TSC22D2 (TSC22 domain family member 2) in Equus caballus

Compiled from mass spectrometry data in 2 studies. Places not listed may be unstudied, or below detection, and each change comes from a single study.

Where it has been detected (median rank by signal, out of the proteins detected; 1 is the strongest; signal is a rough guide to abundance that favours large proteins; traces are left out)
  left atrium — #1600 of 3100 (1 study)
  right atrium — #1700 of 3000 (1 study)
  left ventricle — #1700 of 2700 (1 study)
  superficial digital flexor tendon — #2400 of 4600 (1 study)
  deep digital flexor tendon — #2600 of 3900 (1 study)